Slc26a1 – Sulfate anion transporter 1 in Rattus norvegicus

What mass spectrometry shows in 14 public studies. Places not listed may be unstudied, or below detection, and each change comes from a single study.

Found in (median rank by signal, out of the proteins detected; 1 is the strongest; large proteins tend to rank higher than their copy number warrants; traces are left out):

• kidney  rank 1500 of 5100 (5 studies, 1200 to 2300)
• liver  rank 1300 of 3500 (10 studies, middle half 1100 to 2000)
• kidney tubules  rank 1700 of 5900 (1 study)
• glomerulus  rank 2100 of 6200 (1 study)

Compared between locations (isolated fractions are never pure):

• Rattus norvegicus | kidney vs lung | quantified only in kidney (n=8, technical repeats)
• Rattus norvegicus | liver vs brain | quantified only in liver (n=8, technical repeats)
• Rattus norvegicus | lung vs kidney | quantified only in kidney (n=4)
• Rattus norvegicus | testis vs kidney | quantified only in kidney (n=4)